# Cytochrome c oxidase subunit (COX90) in Chlamydomonas reinhardtii

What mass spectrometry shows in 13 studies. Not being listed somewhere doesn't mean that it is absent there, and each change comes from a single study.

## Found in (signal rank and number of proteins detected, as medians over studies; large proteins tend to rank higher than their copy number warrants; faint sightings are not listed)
  cultured cells | rank 260 of 2000 (9 studies, middle half 210 to 590)

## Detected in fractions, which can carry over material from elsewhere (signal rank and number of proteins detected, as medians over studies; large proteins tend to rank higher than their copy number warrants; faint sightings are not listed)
  cultured cells, thylakoid membranes | rank 110 of 1300 (1 study)
  cultured cells, thylakoids | rank 160 of 2200 (1 study)
  thylakoids, BN-PAGE gel region | rank 130 of 820 (1 study)
  chloroplasts, thylakoid membranes | rank 96 of 380 (1 study)
  cultured cells, mitochondria | rank 130 of 600 (1 study)
  cultured cells, membranes | rank 370 of 1800 (1 study)